# Northern elephant seal plasma 120 minutes after insulin infusion in early fasting

Early-fasting northern elephant seals received an insulin infusion, and plasma taken two hours later was compared with the pre-infusion sample. Among its actions, insulin lowers circulating branched-chain amino acids by promoting their uptake into muscle and by restraining protein breakdown.

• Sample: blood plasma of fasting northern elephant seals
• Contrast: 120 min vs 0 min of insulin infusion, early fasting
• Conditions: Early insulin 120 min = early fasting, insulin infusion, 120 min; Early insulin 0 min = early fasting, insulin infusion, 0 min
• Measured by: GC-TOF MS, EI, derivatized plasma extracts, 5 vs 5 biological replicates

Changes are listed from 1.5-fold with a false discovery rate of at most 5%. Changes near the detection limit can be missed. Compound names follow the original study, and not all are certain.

Of 141 compounds compared, 1 was higher and 1 lower in “Early insulin 120 min” than in “Early insulin 0 min”.

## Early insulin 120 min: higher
Xylitol: 1.6×, 5/5 agree, q=0.04.

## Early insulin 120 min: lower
Isoleucine: 1.9×, 5/5 agree, q=0.006.

Isoleucine, a branched-chain amino acid, is lower two hours after insulin, and xylitol is modestly higher.